## Homo sapiens AMOTL1 (Angiomotin-like protein 1) [Q8IY63]

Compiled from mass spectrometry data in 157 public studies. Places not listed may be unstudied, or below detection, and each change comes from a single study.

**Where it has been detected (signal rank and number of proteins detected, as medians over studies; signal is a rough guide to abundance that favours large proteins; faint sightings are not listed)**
femoral artery — rank 360 of 3600 (1 study)
chorionic villi — rank 280 of 1500 (1 study)
placental villi (Homo sapiens with Zika virus) — rank 720 of 3200 (1 study)
IMR-90 cells — rank 1200 of 8800 (1 study)
placental villi — rank 830 of 3200 (1 study)
K029A cells — rank 1500 of 6300 (1 study)
iPSC-derived retinal pigment epithelium — rank 1700 of 7600 (1 study)
KBM-7 cells — rank 1800 of 7500 (1 study)
iPSC-derived podocytes — rank 1600 of 3400 (1 study)
D283 Med cells — rank 2900 of 9600 (1 study)
HEK293 Flp-In cells — rank 2900 of 8400 (1 study)
OVCAR-8 cells — rank 2600 of 6000 (1 study)
HBEC3-KT cells — rank 2300 of 4600 (1 study)
HEK293 cells — rank 3200 of 8200 (11 studies, middle half 2700 to 4900)
Hs 578T cells — rank 2800 of 5800 (1 study)
GSC456 glioblastoma stem cells — rank 3100 of 7000 (1 study)
A375 cells — rank 3000 of 6200 (9 studies, middle half 2900 to 3700)
A375R cells — rank 2900 of 5600 (1 study)
NALM-6 cells — rank 3700 of 8100 (1 study)
MD55A3 cells — rank 3800 of 7700 (1 study)
K562 cells — rank 3900 of 8100 (5 studies, 2900 to 4700)
HEK293T cells — rank 3500 of 5800 (9 studies, middle half 2600 to 5100)
iPSC-derived astrocytes — rank 3800 of 6900 (2 studies, 3000 to 4600)
HFFF-TERT fibroblasts (Homo sapiens with human cytomegalovirus) — rank 3500 of 5800 (1 study)
HT-1080 cells — rank 4400 of 8900 (1 study)
cultured breast cell line — rank 4000 of 6900 (1 study)
skin tumor — rank 3800 of 6500 (1 study)
articular chondrocytes — rank 4100 of 7200 (1 study)
SK-MEL-28 cells — rank 5000 of 11000 (1 study)
head and neck squamous cell carcinoma tumor — rank 4600 of 9200 (1 study)
iPSC-derived endothelial cells — rank 4000 of 6700 (1 study)
SW1990 cells — rank 4100 of 7000 (1 study)
BT-474 cells — rank 4300 of 8000 (2 studies, 2600 to 6100)
N/TERT-1 keratinocytes — rank 4000 of 6900 (1 study)
H460 cells — rank 4000 of 6500 (1 study)
HEK293T cells (Homo sapiens with Severe acute respiratory syndrome coronavirus 2) — rank 3600 of 5200 (1 study)
MelJuSo cells — rank 4100 of 6700 (1 study)
pluripotent stem cells — rank 3700 of 5600 (1 study)
TIG-3 cells — rank 4100 of 6700 (1 study)
MDA-MB-231 cells — rank 4800 of 9300 (4 studies, 3800 to 6200)
ARPE-19 cells — rank 4600 of 8300 (1 study)
SH-SY5Y cells — rank 4100 of 6500 (2 studies, 1900 to 6200)
A549 cells — rank 4500 of 8000 (2 studies, 4000 to 5100)
choroid plexus organoids — rank 4000 of 6300 (1 study)
mesenchymal stem cells — rank 4000 of 6300 (1 study)
HCT116 cells — rank 4900 of 9000 (3 studies, 4800 to 7000)
MIA PaCa-2 cells — rank 4900 of 8600 (1 study)
kidney tubular epithelial cells — rank 5000 of 9200 (1 study)
HL-60 cells — rank 4100 of 5900 (1 study)
DAOY cells — rank 4400 of 7000 (1 study)
fibroblasts — rank 4600 of 7500 (2 studies)
fibroblasts (Homo sapiens with Murine respirovirus) — rank 4600 of 7300 (1 study)
SNU-423 cells — rank 4400 of 6600 (1 study)
valve interstitial cells — rank 4700 of 7600 (1 study)
iPSC-derived dopaminergic neurons — rank 5100 of 8800 (1 study)
SW1463 cells — rank 5100 of 8600 (1 study)
induced pluripotent stem cells — rank 4700 of 7300 (1 study)
mesangial cells — rank 4600 of 6800 (1 study)
MEG-01 cells — rank 4800 of 7300 (2 studies, 4600 to 5000)
iPSC-derived astrocytes (Homo sapiens with JC polyomavirus) — rank 5000 of 7600 (1 study)
HMC3 cells — rank 5200 of 8100 (2 studies, 5000 to 5400)
NCI-H1568 cells — rank 5000 of 7200 (1 study)
HaCaT cells — rank 5600 of 9000 (2 studies, 5200 to 6000)
LM2 cells — rank 5100 of 7400 (1 study)
A549 cells (Homo sapiens with Influenza A virus) — rank 5500 of 8600 (1 study)
melanoma cells — rank 5200 of 7400 (1 study)
Flp-In T-REx 293 cells — rank 5600 of 8300 (1 study)
1321N1 cells — rank 6500 of 11000 (1 study)
lentoid bodies — rank 5900 of 8700 (1 study)
Merkel cell carcinoma xenograft tumor (Homo sapiens with Mus musculus) — rank 6600 of 11000 (1 study)
iPSC-derived cardiomyocytes — rank 6700 of 11000 (1 study)
T-REx-293 cells — rank 6200 of 8900 (1 study)
MDA-MB-468 cells — rank 7300 of 11000 (1 study)

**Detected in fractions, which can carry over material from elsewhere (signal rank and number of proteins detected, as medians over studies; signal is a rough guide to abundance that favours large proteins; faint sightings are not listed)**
Caco-2 cells, extracellular vesicles — rank 410 of 1700 (1 study)

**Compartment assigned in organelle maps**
mitochondrion (UniProt gives cell junction and tight junction) — NCI-H1975 cells, NCI-H2009 cells

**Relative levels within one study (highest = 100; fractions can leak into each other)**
urinary tract cancer cells 100, thyroid cancer cells 88, soft tissue cancer cell lines 85, skin cancer cell lines 58, down to biliary tract cancer cell lines 14
HCC1954 cells 100, HCC1937 cells 83, HCC1187 cells 78, SK-BR-3 cells 77, down to MCF7 cells 32
BT-20 cells 100, SUM149PT cells 72, HCC1419 cells 62, MDA-MB-157 cells 57, down to CAL-51 cells 44
HCC1937 cells 100, MDA-MB-231 cells 79, MDA-MB-453 cells 63, SUM185PE cells 62, down to BT-549 cells 51
TMD5 cells 100, SUP-B15 cells 78, NALM-16 cells 61, RCH-ACV cells 56, down to BE-13 cells 12

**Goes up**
6 Gy irradiation (48 h) vs untreated, in PBRM1 knockout cells, in human 1BR3-hTERT immortalized fibroblasts: 1.4x (n=2)
cortical organoids (IDMA medium) vs undifferentiated iPSCs, in 10-week cortical organoids differentiated from human induced pluripotent stem cells vs human induced pluripotent stem cells (UCLiOO017-A-1 line): quantified only in IDMA organoid (n=3)
FBL knockdown vs scrambled control, 48 h, in cultured human cells: 1.5x (n=3)
hypoxia (1% O2, 1 week) vs normoxia (21% O2), in human HEK293 wild-type cells: 2.3x (n=3)
MG132 vs DMSO in complete medium, in human HEK293T cells: 3.1x (n=4)
MG132 vs DMSO in cysteine-free medium, in human HEK293T cells: 2x (n=4)
MG132 (from 2 h after infection) vs no MG132, in vaccinia virus infection at 12 h, in human HFFF-TERT fibroblasts: 1.5x (n=3)
Torin2 (24 h) vs DMSO, in human HMC3 microglial cells: 2.4x (n=3)
elesclomol with CuCl2 vs vehicle (DMSO), in human HT-1080 fibrosarcoma cells: 1.6x (n=3)
8 uM Bortezomib (4 h) vs untreated, proliferative cells, in human IMR90 lung fibroblasts: 1.9x (n=4)
8 uM Bortezomib (4 h) vs untreated, senescent cells, in human IMR90 lung fibroblasts: 1.8x (n=4)
day 1 vs day 0 of neuronal differentiation, in H9 human embryonic stem cells differentiating into induced neurons by NGN2 induction: 1.8x (n=2)
day 2 vs day 0 of neuronal differentiation, in H9 human embryonic stem cells differentiating into induced neurons by NGN2 induction: 1.5x (n=2)
day 4 vs day 0 of neuronal differentiation, in H9 human embryonic stem cells differentiating into induced neurons by NGN2 induction: 1.9x (n=2)
day 6 vs day 0 of neuronal differentiation, in H9 human embryonic stem cells differentiating into induced neurons by NGN2 induction: 2.4x (n=2); this study has 3 more such comparisons
day 4 of differentiation vs day 0 iPSCs, in human Ff-I01 iPSCs differentiated into hepatocyte-like cells in 2D culture: 2.5x (n=2)
day 7 of differentiation vs day 0 iPSCs, in human Ff-I01 iPSCs differentiated into hepatocyte-like cells in 2D culture: 2.1x (n=3)
day 17 of differentiation vs day 0 iPSCs, in human Ff-I01 iPSCs differentiated into hepatocyte-like cells in 2D culture: 3.2x (n=2)
day 21 of differentiation vs day 0 iPSCs, in human Ff-I01 iPSCs differentiated into hepatocyte-like cells in 2D culture: 1.9x (n=3)
chronic BRAF-inhibitor resistant vs parental, both DMSO-treated, in human K029A melanoma cells: 6.1x (n=3)
tamoxifen-resistant (TAMR) cells with 4-hydroxytamoxifen vs parental cells in normal medium, in human MCF7 breast cancer cells: 1.7x (n=3)
5 uM brequinar (24 h) vs DMSO, in human PaTu-8988T pancreatic cancer cells: 1.3x (n=3)
day 3 vs day 0 of neuronal induction, 3D culture, in human ReNcell neural stem cells differentiated into neurons: 1.4x (n=2)
palbociclib 6 days vs 2 days, in human RPE1 cells arrested in G1 with palbociclib: 1.3x (n=3)
temozolomide for 3 days vs untreated, in human U251 glioblastoma cells under continuous temozolomide treatment: 1.9x (n=5)
temozolomide for 6 days vs untreated, in human U251 glioblastoma cells under continuous temozolomide treatment: 2.1x (n=5)
temozolomide for 10 days vs untreated, in human U251 glioblastoma cells under continuous temozolomide treatment: 1.6x (n=5)

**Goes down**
CR-1-31-B (10 nM, 36 h) vs DMSO, in human A375 melanoma cells: 1.6x (n=4)
CR-1-31-B (10 nM, 36 h) vs DMSO, in BRAF-inhibitor-resistant human A375R melanoma cells selected with PLX4032: 3.2x (n=4)
A. baumannii outer membrane vesicles (100 μg/ml, 3 h) vs PBS, in human A549 lung epithelial cells: 1.5x (n=5)
adrenocortical tumour vs normal adrenal tissue, in adrenal gland tissue from children: 1.9x (n=32)
covalent PIN1 inhibitor CL41 vs DMSO, in cultured human cells: 1.5x (n=2)
COX6B1 knockout vs wild type, in human HEK293 cells: 1.6x (n=3)
MLN4924 (2 µM, 24 h) vs DMSO, in human HEK293T cells: 1.6x (n=3)
chronic heat stress 39 °C for 4 days vs 37 °C, Hsp90α knockout, in human HEK293T cells: 1.9x (n=3)
chronic heat stress 39 °C for 4 days vs 37 °C, Hsp90β knockout, in human HEK293T cells: 1.6x (n=3)
FOXRED1 knockout vs wild type, in human HEK293T cells: 3.3x (n=3)
miR-34a vs negative control siRNA, in human HEK293T cells: 1.3x (n=5)
MLN4924 vs DMSO in complete medium, in human HEK293T cells: 2x (n=4)
MLN4924 vs DMSO in cysteine-free medium, in human HEK293T cells: 1.8x (n=4)
iPSC 201B7 vs parental dermal fibroblasts, in human induced pluripotent stem cells 201B7 vs human dermal fibroblasts HDF1388 in culture: 1.6x (n=3)
pitavastatin plus GGPP vs pitavastatin alone, in BRAF-inhibitor resistant cells, in human K029A melanoma cells: 1.3x (n=3)
WEHI-092 (6 h) vs DMSO, in human MDA-MB-231 breast cancer cells: 1.5x (n=5)
IFN-γ (24 h) vs no IFN-γ, both with negative control siRNA, in human NCI-H1944 lung adenocarcinoma cells: 1.4x (n=3)
enlarged cells vs contact-inhibited cells, both in palbociclib for 6 days, in human RPE1 cells arrested in G1 with palbociclib: 1.3x (n=3)
VZV infection (48 h) vs uninfected, in human SK-N-BE2 neuroblastoma cells: 1.6x (n=12)

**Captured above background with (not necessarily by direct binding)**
PLK1-3HA pull-down vs control pull-down, in anti-HA pull-downs from human cultured cells arrested in mitosis with nocodazole and treated with BI-2536: quantified only in PLK1-3HA (n=6)
miniTurbo-NEDD4-1 proximity labeling vs miniTurbo alone, in streptavidin pull-downs of biotinylated proteins from human T-REx Flp-In HEK293 cells expressing Flag-miniTurbo: 36x (n=2)
YAP1 pull-down vs GFP alone pull-down, in Strep-Tactin pull-downs of SH-tagged bait proteins from tetracycline-induced human T-REx HEK293 Flp-In cells: quantified only in YAP1 untreated (n=3)
TurboID-CFTR WT pull-down vs non-transfected cells, in streptavidin pull-downs of biotinylated proteins from human HEK293 cells: quantified only in TurboID-CFTR WT (n=4)
YAP1 antibody IP in parental cells vs YAP1 antibody IP in YAP1 knockout cells, in endogenous immunopurifications from human HEK293A cells: 120x (n=3)
ubiquitin pull-down vs empty beads, in Strep-Tactin pull-downs from human HEK293T cell lysate: 1200x (n=3)
miniTurbo-CSNK1G3 (30 min biotin) vs miniTurbo-V5 alone (60 min biotin), in streptavidin pull-downs from human HEK293T cells: quantified only in CK1γ3 bait (n=3)
APEX2-HspB2 with equimolar HspB3 vs APEX2-NLS control, in streptavidin pull-downs of biotinylated proteins from human HEK293T cells: 2.4x (n=2)
BioID-Myc-EYA4 pull-down vs BioID-Myc alone, in streptavidin pull-downs of biotinylated proteins from human HEK293T cells expressing BioID-Myc constructs: quantified only in BioID-EYA4 (n=4)
PXN N-terminal proteoform pull-down vs eDHFR control, in Virotrap particle anti-FLAG pull-downs from human HEK293T cells: quantified only in PXN proteoform (n=3)
endosome APEX2 (2xFYVE) vs cytosolic APEX2 (NES), in streptavidin pull-downs of APEX2-biotinylated proteins from human HEK293T cells: 8x (n=3)
lysosomal APEX2 (LAMP1) vs cytosolic APEX2 (NES), in streptavidin pull-downs of APEX2-biotinylated proteins from human HEK293T cells: 4.9x (n=3)
late endosome/lysosome APEX2 (LAMTOR1) vs cytosolic APEX2 (NES), in streptavidin pull-downs of APEX2-biotinylated proteins from human HEK293T cells: 7.9x (n=3)
Af1521 beads vs empty beads, with macrodomain 1 mutant PARP14 expressed, in Af1521 macrodomain pull-downs from human HEK293T cells expressing YFP-PARP14 vs empty control-bead pull-downs from human HEK293T cells expressing YFP-PARP14: quantified only in MD1 Af1521 (n=5, technical repeats)
TurboID::SQSTM1 pull-down vs TurboID alone, in streptavidin pull-downs of biotinylated proteins from human HEK-293T cells transduced with lentiviral constructs: 5x (n=4)
BirA-TRIM2 wild type vs BirA alone, no proteasome inhibitor, in streptavidin pull-downs of biotinylated AviTag-ubiquitin from human HEK293T cells co-expressing HA-BirA fusions: 2x (n=2)
RPL19-9xFLAG pull-down vs parental HEK293T pull-down, in anti-FLAG pull-downs from human HEK293T cells: 2x (n=4)
BirA-YAP pull-down vs BirA empty, in streptavidin BioID pull-downs from human LX-2 hepatic stellate cells: quantified only in BirA-YAP (n=3)
BirA-TAZ pull-down vs BirA empty, in streptavidin BioID pull-downs from human LX-2 hepatic stellate cells: quantified only in BirA-TAZ (n=3)
EZH2 ProtA-TurboID vs IgG control, after DMSO, in human NCI-H69 small cell lung cancer cells: 4x (n=3)

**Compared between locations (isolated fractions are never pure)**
late vs early endosomes, infected without amphotericin B, in Homo sapiens A549 cells: 3.4x lower (n=3)
nuclear vs cytoplasmic fraction, mock-infected, in Homo sapiens foreskin fibroblasts: quantified only in Nucleus mock (n=3)
nuclear fraction vs cytoplasmic fraction, in Homo sapiens HEK293F cells: 4.9x higher (n=4)
microsomes vs cell lysate, in human HEK293T cells expressing cleavable epitope-tagged SEC61b: 1.6x lower (n=3)

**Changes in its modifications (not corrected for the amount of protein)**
S241 phosphorylation (Q8IY63): CRP-XL (10 µg/ml, 5 min) vs resting, in washed blood platelets from healthy adult volunteers: 6.1x higher (n=5)
S241 phosphorylation (Q8IY63): USP7 inhibitor (4 h) vs untreated, in human retinal pigment epithelial cells: 1.4x higher (n=2)
S269 phosphorylation (Q8IY63): 10% serum (10 min) vs untreated, in human cardiac myocytes (HCM) in culture: 1.8x lower (n=4)
S269 phosphorylation (Q8IY63): Prostetin (250 nM, 1 h) vs DMSO, both stimulated with bFGF, in human D425 medulloblastoma cells: 1.7x lower (n=3)
S269 phosphorylation (Q8IY63): 10% serum (10 min) vs untreated, in human ML-1 cells: 1.6x lower (n=4)
S269 phosphorylation (Q8IY63): differentiated adipocytes (solvent) vs preadipocytes, in differentiated human SGBS adipocytes at day 12 vs human SGBS preadipocytes: quantified only in preadipocytes (n=4)
S322 phosphorylation (Q8IY63): 10% serum (10 min) vs untreated, in human cardiac myocytes (HCM) in culture: 3.2x higher (n=4)
S322 phosphorylation (Q8IY63): 10% serum (10 min) vs untreated, in human HaCaT cells: 3.6x higher (n=4)
S322 phosphorylation (Q8IY63): SCF (8 min) vs untreated, in human skin-derived mast cells cultured from skin: quantified only in SCF 8 min (n=3)
S720 phosphorylation (Q8IY63): 10% serum (10 min) vs untreated, in human ML-1 cells: 2x lower (n=4)
S720 phosphorylation (Q8IY63): DYRK1B-SFB overexpression (doxycycline, 36 h) vs DYRK1B control line, in human RPE1 epithelial cells: 1.4x higher (n=2)
S720 phosphorylation (Q8IY63): IGF-1 (10 nM, 15 min) vs unstimulated, in human SH-SY5Y neuroblastoma cells, serum-starved for 4 h: 1.6x lower (n=6)
S720 phosphorylation (Q8IY63): 1Ins analog (10 nM, 15 min) vs unstimulated, in human SH-SY5Y neuroblastoma cells, serum-starved for 4 h: 1.8x lower (n=6)
S793 phosphorylation (Q8IY63): 10% serum (10 min) vs untreated, in human cardiac myocytes (HCM) in culture: 1.5x lower (n=4)
S793 phosphorylation (Q8IY63): activation for 15 min vs unstimulated, in human Jurkat T cells: 1.7x lower (n=3)
S793 phosphorylation (Q8IY63): activation for 6 h vs unstimulated, in human Jurkat T cells: 2.5x lower (n=3)
S793 phosphorylation (Q8IY63): activation for 18 h vs unstimulated, in human Jurkat T cells: 2.7x lower (n=3)
S793 phosphorylation (Q8IY63): 10% serum (10 min) vs untreated, in human ML-1 cells: 1.7x lower (n=4)
S809 phosphorylation (Q8IY63): cisplatin for 24 h vs untreated, V5 control cells, in human OVCAR5 ovarian cancer cells: 1.8x lower (n=4)
S809 phosphorylation (Q8IY63): cisplatin for 24 h vs untreated, V5-CT45 cells, in human OVCAR5 ovarian cancer cells: 2.5x lower (n=4)
S828 phosphorylation (Q8IY63): 10% serum (10 min) vs untreated, in human cardiac myocytes (HCM) in culture: 5x lower (n=4)
S828 phosphorylation (Q8IY63): 10% serum (10 min) vs untreated, in human HaCaT cells: 1.8x lower (n=4)
S828 phosphorylation (Q8IY63): 4 days vs 0 min of differentiation, in human pluripotent stem cells differentiating into cerebral organoids: 1.6x lower (n=4)
S842 phosphorylation (Q8IY63): 10% serum (10 min) vs untreated, in human HaCaT cells: 8x lower (n=4)
S882 phosphorylation (Q8IY63): 10% serum (10 min) vs untreated, in human cardiac myocytes (HCM) in culture: 5.7x lower (n=4)
S906 phosphorylation (Q8IY63): 10% serum (10 min) vs untreated, in human cardiac myocytes (HCM) in culture: 1.7x lower (n=4)
S906 phosphorylation (Q8IY63): 10% serum (10 min) vs untreated, in human HaCaT cells: 4.5x lower (n=4)
S906 phosphorylation (Q8IY63): Salmonella infection (30 min) vs uninfected, in human HCT116 cells: 5.9x lower (n=3)
S906 phosphorylation (Q8IY63): Salmonella infection (2 h) vs uninfected, in human HCT116 cells: 3x lower (n=3)
S906 phosphorylation (Q8IY63): Salmonella infection for 2 h vs 30 min, in human HCT116 cells: 1.8x higher (n=3)
S906 phosphorylation (Q8IY63): 14H SGK inhibitor vs DMSO, both with IGF1, in human HEK293 cells: 2.6x lower (n=3)
S906 phosphorylation (Q8IY63): calcium ionophore-derived EVs (30 min) vs PBS, in human HMEC-1 microvascular endothelial cells: 1.6x lower (n=3)
S906 phosphorylation (Q8IY63): cisplatin for 24 h vs untreated, V5 control cells, in human OVCAR5 ovarian cancer cells: 2.8x higher (n=4)
S924 phosphorylation (Q8IY63): vvDD-IL2 vaccinia virus infection vs mock, in human PANC-1 pancreatic carcinoma cells: 1.7x lower (n=4)
S924 phosphorylation (Q8IY63): USP7 inhibitor (4 h) vs untreated, in human retinal pigment epithelial cells: 1.5x higher (n=2)
S924 phosphorylation (Q8IY63): okadaic acid vs untreated, in human retinal pigment epithelial cells: 1.3x higher (n=3)
T902 phosphorylation (Q8IY63): 10% serum (10 min) vs untreated, in human cardiac myocytes (HCM) in culture: 1.7x lower (n=4)
T902 phosphorylation (Q8IY63): 10% serum (10 min) vs untreated, in human HaCaT cells: 4.5x lower (n=4)
T902 phosphorylation (Q8IY63): Salmonella infection (30 min) vs uninfected, in human HCT116 cells: 5.9x lower (n=3)
T902 phosphorylation (Q8IY63): Salmonella infection (2 h) vs uninfected, in human HCT116 cells: 3x lower (n=3)
T902 phosphorylation (Q8IY63): Salmonella infection for 2 h vs 30 min, in human HCT116 cells: 1.8x higher (n=3)
T902 and/or S906 phosphorylation (Q8IY63): differentiated adipocytes (solvent) vs preadipocytes, in differentiated human SGBS adipocytes at day 12 vs human SGBS preadipocytes: quantified only in preadipocytes (n=4)